== Chlamydomonas reinhardtii CHLRE_03g172950v5 Uncharacterized protein ==

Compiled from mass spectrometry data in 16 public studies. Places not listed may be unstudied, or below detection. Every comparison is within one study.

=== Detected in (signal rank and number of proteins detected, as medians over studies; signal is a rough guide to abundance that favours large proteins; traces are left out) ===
cultured cells: rank 560 of 2600 (11 studies, middle half 510 to 800)

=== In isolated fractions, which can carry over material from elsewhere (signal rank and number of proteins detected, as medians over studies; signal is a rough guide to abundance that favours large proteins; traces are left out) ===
cultured cells, nucleus: rank 49 of 460 (1 study)
cultured cells, membranes: rank 150 of 1800 (1 study)
cultured cells, extracellular vesicles: rank 250 of 1400 (1 study)
cultured cells, thylakoids: rank 510 of 2200 (1 study)

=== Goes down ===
Chlamydomonas reinhardtii strain CC-2895 cells grown photoheterotrophically in TAP medium; 700 nM AZD8055 (60 min) vs 0 min control: 3.2-fold (n=4)